## Vibrio cholerae VC_0972 – Porin, putative

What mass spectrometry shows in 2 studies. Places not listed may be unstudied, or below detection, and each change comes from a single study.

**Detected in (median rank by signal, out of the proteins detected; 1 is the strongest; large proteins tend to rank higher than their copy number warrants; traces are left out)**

cultured cells: rank 130 of 2200 (1 study)

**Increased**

Vibrio cholerae cells; luxO and hapR double knockout vs luxO knockout: 2.4× (n=4)

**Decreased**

isolated membrane fraction of Vibrio cholerae N16961 grown in LB broth; rssP::kan mutant vs wild type: 14× (n=2)
Vibrio cholerae cells; rpoN knockout vs wild type: 2.8× (n=4)
Vibrio cholerae cells; luxO knockout vs wild type: 2.7× (n=4)
Vibrio cholerae N16961 cells; rpoN knockout vs parent strain: 2.2× (n=4)
Vibrio cholerae N16961 cells; hapR complemented vs parent strain: 2.4× (n=4)